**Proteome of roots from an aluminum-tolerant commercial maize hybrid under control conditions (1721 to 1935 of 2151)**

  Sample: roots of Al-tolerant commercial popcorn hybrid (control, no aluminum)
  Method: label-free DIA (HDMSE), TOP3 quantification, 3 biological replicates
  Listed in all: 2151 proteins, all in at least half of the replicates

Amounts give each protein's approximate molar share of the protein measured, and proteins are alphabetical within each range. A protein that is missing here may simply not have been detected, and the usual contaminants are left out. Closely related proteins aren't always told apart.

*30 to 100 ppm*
  A0A1X7YHF8 – Multifunctional fusion protein
  A0A1X7YIM9 – Uncharacterized protein
  Ann7 – Annexin
  DHAR3 – Dehydroascorbate reductase
  EFTS – Elongation factor Ts, mitochondrial
  expB7 – Beta-expansin 7
  GLN2 – Glutamine synthetase, chloroplastic
  GPN1 – NADP-dependent glyceraldehyde-3-phosphate dehydrogenase
  HIR3 – Hypersensitive induced reaction3
  IRL – Isoflavone reductase homolog IRL
  LOC100191240 – Putative aldo-keto reductase 4
  LOC100191322 – Electron transfer flavoprotein subunit alpha mitochondrial
  LOC100191591 – Alkaline/neutral invertase CINV2
  LOC100191849 – AMP-binding protein
  LOC100192472 – ADP-ribosylation factor B1B
  LOC100192575 – 2-oxoglutarate (2OG) and Fe(II)-dependent oxygenase superfamily protein
  LOC100192966 – NAD(P)-binding Rossmann-fold superfamily protein
  LOC100194128 – Xylose isomerase
  LOC100217040 – Isovaleryl-CoA dehydrogenase mitochondrial
  LOC100217128 – Isocitrate dehydrogenase
  LOC100272625 – Fumarylacetoacetate (FAA) hydrolase family
  LOC100272710 – Ras-related protein RABA1f
  LOC100272767 – Dihydropyrimidinase
  LOC100273729 – SOUL heme-binding family protein
  LOC100273769 – 5-hydroxyisourate hydrolase
  LOC100274356 – Ent-cassadiene C2-hydroxylase
  LOC100274471 – Mannose-1-phosphate guanylyltransferase 1
  LOC100274493 – Folate gamma-glutamyl hydrolase
  LOC100274499 – GroES-like zinc-binding alcohol dehydrogenase family protein
  LOC100277024 – Nudix hydrolase 14 chloroplastic
  LOC100280143 – UDP-glycosyltransferase 76C1
  LOC100280203 – Citrate synthase
  LOC100280388 – SKP1-like protein 1A
  LOC100280665 – Methylcrotonoyl-CoA carboxylase subunit alpha
  LOC100281532 – Phenylalanine ammonia-lyase
  LOC100281708 – Cystathionine beta-lyase chloroplastic
  LOC100282134 – Malate dehydrogenase
  LOC100282200 – Vegetative storage protein PNI288
  LOC100282342 – Peroxidase
  LOC100282752 – Glucose-6-phosphate 1-epimerase
  LOC100282835 – Protein SRG1
  LOC100283153 – Enoyl-CoA hydratase 1, peroxisomal
  LOC100283215 – 14-3-3-like protein A
  LOC100283340 – (DL)-glycerol-3-phosphatase 2
  LOC100283497 – PUR ALPHA-1
  LOC100283585 – DnaJ protein
  LOC100283693 – Legumin-like protein
  LOC100283896 – Putative cysteine protease RD21B
  LOC100283929 – Jasmonate-induced protein
  LOC100284250 – NDR1/HIN1-like 1
  LOC100284372 – Nascent polypeptide-associated complex subunit beta
  LOC100284566 – Heterogeneous nuclear ribonucleoprotein A3-like protein 2
  LOC100284791 – ABC-type transport system periplasmic component
  LOC100285183 – Subtilisin-like protease
  LOC100285685 – Purple acid phosphatase
  LOC100285843 – Probable 6-phosphogluconolactonase
  LOC100286022 – Putative AMP-dependent synthetase and ligase superfamily protein
  LOC100381531 – Polyadenylate-binding protein
  LOC100381785 – Putative DEAD-box ATP-dependent RNA helicase family protein
  LOC100382262 – Electron transfer flavoprotein subunit beta mitochondrial
  LOC100382437 – Chaperone DNA J homolog1
  LOC100382491 – Carbonic anhydrase
  LOC100382538 – RNA-binding (RRM/RBD/RNP motifs) family protein
  LOC100383198 – Endosomal targeting BRO1-like domain-containing protein
  LOC100383860 – Plasma membrane ATPase
  LOC100384319 – DnaJ protein ERDJ2A
  LOC100502273 – Ras-related protein18A1
  LOC103627906 – 26S proteasome non-ATPase regulatory subunit 12 homolog B
  LOC103634267 – Serine/threonine-protein phosphatase
  LOC103635691 – Malic enzyme
  LOC103636673 – Glycosyltransferase
  LOC103641586 – 60S ribosomal protein L12-3
  LOC103646666 – Transketolase-1 chloroplastic
  LOC103646852 – Glyoxylate/hydroxypyruvate reductase HPR3
  LOC103649688 – Alba DNA/RNA-binding protein
  LOC103649747 – Putative carboxylesterase 15
  LOC103652717 – Heat shock 70 kDa protein 3
  LOC103654835 – Ubiquitin family protein
  LOC109943986 – DUF642 domain-containing protein
  LOC542323 – 60S acidic ribosomal protein P2-5
  LOC542630 – Glutathione S-transferase F13
  LOC732807 – Beta-glucosidase2
  nad5 – NADH-ubiquinone oxidoreductase chain 5
  nfa104 – Nucleosome/chromatin assembly factor A
  nfc102 – Nucleosome/chromatin assembly factor C
  NIT1 – Nitrilase 1
  P49727 – Cytochrome b-c1 complex subunit Rieske, mitochondrial
  pdc2 – Pyruvate decarboxylase
  PEP1 – Phosphoenolpyruvate carboxylase 1
  PHB2 – Prohibitin
  pht2 – Inorganic phosphate transporter 1
  TUBB2 – Tubulin beta-2 chain
  ZEAMMB73_Zm00001d001941 – Invertase cell wall4
  ZEAMMB73_Zm00001d001943 – Beta-fructofuranosidase insoluble isoenzyme CWINV3
  ZEAMMB73_Zm00001d003059 – Putative low-specificity L-threonine aldolase 1
  ZEAMMB73_Zm00001d004573 – ATP-dependent DNA helicase
  ZEAMMB73_Zm00001d005019 – Acyl-CoA synthetase long-chain family member 3
  ZEAMMB73_Zm00001d006476 – Aconitate hydratase
  ZEAMMB73_Zm00001d006936 – Peroxidase
  ZEAMMB73_Zm00001d007775 – Membrane H(+)-ATPase1
  ZEAMMB73_Zm00001d008427 – Deoxy xylulose reductoisomerase2
  ZEAMMB73_Zm00001d009447 – ABC transporter B family member 9
  ZEAMMB73_Zm00001d009745 – DNA damage-binding protein 1a
  ZEAMMB73_Zm00001d010925 – Peroxidase
  ZEAMMB73_Zm00001d010950 – Glutamate--cysteine ligase chloroplastic
  ZEAMMB73_Zm00001d011149 – DEAD-box ATP-dependent RNA helicase 56
  ZEAMMB73_Zm00001d011319 – ABC transporter G family member 40
  ZEAMMB73_Zm00001d011411 – Beta-adaptin-like protein
  ZEAMMB73_Zm00001d011483 – Transducin/WD40 repeat-like superfamily protein
  ZEAMMB73_Zm00001d011644 – ABC transporter B family member 9
  ZEAMMB73_Zm00001d011796 – Putative mitochondrial processing peptidase alpha subunit family protein
  ZEAMMB73_Zm00001d011850 – Protein MEMO1
  ZEAMMB73_Zm00001d011867 – Guanosine nucleotide diphosphate dissociation inhibitor 2
  ZEAMMB73_Zm00001d012477 – Laccase
  ZEAMMB73_Zm00001d013618 – Phospho-2-dehydro-3-deoxyheptonate aldolase
  ZEAMMB73_Zm00001d014462 – 40S ribosomal protein S14
  ZEAMMB73_Zm00001d014903 – Phosphoinositide phospholipase C
  ZEAMMB73_Zm00001d014983 – Carboxypeptidase
  ZEAMMB73_Zm00001d016439 – 26S protease regulatory subunit 8 homolog B
  ZEAMMB73_Zm00001d018629 – Dirigent protein
  ZEAMMB73_Zm00001d019123 – Survival protein SurE-like phosphatase/nucleotidase
  ZEAMMB73_Zm00001d019999 – 40S ribosomal protein S4-3
  ZEAMMB73_Zm00001d020821 – Pentatricopeptide repeat-containing protein
  ZEAMMB73_Zm00001d021132 – 3-hydroxyisobutyryl-CoA hydrolase 1
  ZEAMMB73_Zm00001d021698 – Receptor-like protein kinase RK20-1
  ZEAMMB73_Zm00001d023516 – Salt stress-induced protein
  ZEAMMB73_Zm00001d023867 – Golgin candidate 6
  ZEAMMB73_Zm00001d024444 – Nucleoside diphosphate kinase
  ZEAMMB73_Zm00001d024493 – Valine--tRNA ligase mitochondrial 1
  ZEAMMB73_Zm00001d024936 – Fatty acid amide hydrolase
  ZEAMMB73_Zm00001d025012 – ABC transporter G family member 34
  ZEAMMB73_Zm00001d027703 – L-ornithine N5-acetyltransferase NATA1
  ZEAMMB73_Zm00001d028586 – Protein TOC75-3 chloroplastic
  ZEAMMB73_Zm00001d028662 – Arginine biosynthesis bifunctional protein ArgJ, chloroplastic
  ZEAMMB73_Zm00001d028801 – 26S proteasome regulatory subunit 4 homolog A
  ZEAMMB73_Zm00001d030690 – Translocon-associated protein beta (TRAPB) family protein
  ZEAMMB73_Zm00001d030859 – Serine hydroxymethyltransferase
  ZEAMMB73_Zm00001d031323 – COP9 signalosome complex subunit 6a
  ZEAMMB73_Zm00001d031447 – ABC transporter C family member 10
  ZEAMMB73_Zm00001d031642 – ATP-dependent DNA helicase
  ZEAMMB73_Zm00001d031986 – Transmembrane 9 superfamily member
  ZEAMMB73_Zm00001d032117 – Cell division control protein 48 homolog D
  ZEAMMB73_Zm00001d032667 – Threonine--tRNA ligase mitochondrial 1
  ZEAMMB73_Zm00001d033649 – Beta-glucosidase 44
  ZEAMMB73_Zm00001d034225 – Oxysterol-binding protein-related protein 3B
  ZEAMMB73_Zm00001d034385 – Aldehyde oxidase3
  ZEAMMB73_Zm00001d034421 – Actin-7
  ZEAMMB73_Zm00001d034635 – Chalcone-flavonone isomerase family protein
  ZEAMMB73_Zm00001d034890 – Outer envelope pore protein 24A chloroplastic
  ZEAMMB73_Zm00001d034914 – Protein EXPORTIN 1A
  ZEAMMB73_Zm00001d034970 – Nicalin
  ZEAMMB73_Zm00001d035445 – Glutamate--cysteine ligase
  ZEAMMB73_Zm00001d036305 – AP-1 complex subunit gamma-1
  ZEAMMB73_Zm00001d036370 – Chitinase2
  ZEAMMB73_Zm00001d036439 – Arogenate dehydrogenase isoform 2
  ZEAMMB73_Zm00001d036728 – ATPase 8 plasma membrane-type
  ZEAMMB73_Zm00001d036949 – Serine/threonine-protein phosphatase PP2A-5 catalytic subunit
  ZEAMMB73_Zm00001d037108 – 3-oxoacyl-[acyl-carrier-protein] synthase
  ZEAMMB73_Zm00001d037214 – Putative ARM repeat-containing protein containing family protein
  ZEAMMB73_Zm00001d037808 – GOLD domain-containing protein
  ZEAMMB73_Zm00001d037905 – Elongation factor 1-alpha
  ZEAMMB73_Zm00001d038136 – Alpha/beta-Hydrolases superfamily protein
  ZEAMMB73_Zm00001d038177 – Putative carboxylesterase 17
  ZEAMMB73_Zm00001d038652 – Thioredoxin
  ZEAMMB73_Zm00001d038867 – Uncharacterized protein
  ZEAMMB73_Zm00001d039221 – Nucleoside diphosphate kinase
  ZEAMMB73_Zm00001d039305 – RNA polymerase I-associated factor PAF67
  ZEAMMB73_Zm00001d039374 – RING-H2 finger protein ATL3
  ZEAMMB73_Zm00001d039499 – ATP-dependent 6-phosphofructokinase 4 chloroplastic
  ZEAMMB73_Zm00001d039629 – Pyridoxal phosphate (PLP)-dependent transferase superfamily protein
  ZEAMMB73_Zm00001d039673 – DEAD-box ATP-dependent RNA helicase 14
  ZEAMMB73_Zm00001d039947 – Spermidine hydroxycinnamoyl transferase
  ZEAMMB73_Zm00001d040238 – Putative uridine nucleosidase 2
  ZEAMMB73_Zm00001d040704 – ATP-dependent DNA helicase
  ZEAMMB73_Zm00001d041214 – Plasma membrane ATPase
  ZEAMMB73_Zm00001d041663 – Jasmonate-induced protein
  ZEAMMB73_Zm00001d041746 – Pinoresinol reductase 2
  ZEAMMB73_Zm00001d041839 – Dihydrolipoamide acetyltransferase component of pyruvate dehydrogenase complex
  ZEAMMB73_Zm00001d042416 – DEAD box RNA helicase1
  ZEAMMB73_Zm00001d042507 – Beta-glucosidase 42
  ZEAMMB73_Zm00001d042768 – Hevamine-A
  ZEAMMB73_Zm00001d043468 – Trehalose-6-phosphate synthase6
  ZEAMMB73_Zm00001d043514 – Putative 3-hydroxyisobutyrate dehydrogenase-like 1 mitochondrial
  ZEAMMB73_Zm00001d043519 – Peptidase M28 family protein
  ZEAMMB73_Zm00001d043941 – Persulfide dioxygenase ETHE1 homolog mitochondrial
  ZEAMMB73_Zm00001d044096 – Carbonic anhydrase
  ZEAMMB73_Zm00001d044442 – ABC transporter G family member 40
  ZEAMMB73_Zm00001d044845 – Binding
  ZEAMMB73_Zm00001d044916 – Acylaminoacyl-peptidase1
  ZEAMMB73_Zm00001d045122 – Plasma membrane ATPase
  ZEAMMB73_Zm00001d045195 – AP-1 complex subunit gamma-1
  ZEAMMB73_Zm00001d045484 – Glycosyl hydrolase family 81 protein
  ZEAMMB73_Zm00001d046445 – Transducin/WD40 repeat-like superfamily protein
  ZEAMMB73_Zm00001d047566 – Mitochondrial import receptor subunit TOM40-1
  ZEAMMB73_Zm00001d047757 – Ascorbate peroxidase-like protein
  ZEAMMB73_Zm00001d047788 – Histone H2B
  ZEAMMB73_Zm00001d048145 – [Pyruvate dehydrogenase (Acetyl-transferring)] kinase mitochondrial
  ZEAMMB73_Zm00001d049683 – Putative L-gulonolactone oxidase 6
  ZEAMMB73_Zm00001d049922 – Carboxypeptidase
  ZEAMMB73_Zm00001d050134 – Bifunctional aspartokinase/homoserine dehydrogenase 2 chloroplastic
  ZEAMMB73_Zm00001d050265 – Hypersensitive-induced response protein 2
  ZEAMMB73_Zm00001d050344 – Callose synthase 7
  ZEAMMB73_Zm00001d050455 – Anthranilate N-benzoyltransferase protein 1
  ZEAMMB73_Zm00001d051586 – Carbamoyl-phosphate synthase small chain
  ZEAMMB73_Zm00001d051607 – Heat shock 70 kDa protein 17
  ZEAMMB73_Zm00001d052079 – Lysine-ketoglutarate reductase/saccharopine dehydrogenase1
  ZEAMMB73_Zm00001d052336 – Peroxidase
  ZEAMMB73_Zm00001d052425 – Putative alpha-L-arabinofuranosidase family protein
  ZEAMMB73_Zm00001d052756 – Putative vesicle-associated membrane protein family protein
  ZEAMMB73_Zm00001d053308 – Uncharacterized protein
  ZEAMMB73_Zm00001d053649 – 26S protease regulatory subunit S10B homolog B
  ZEAMMB73_Zm00001d053894 – ILITYHIA
  ZEAMMB73_Zm00001d053941 – 3-isopropylmalate dehydratase large subunit
  ZEAMMB73_Zm00001d054078 – Uncharacterized conserved protein UCP022280
  ZEAMMB73_Zm00001d054107 – FAM10 family protein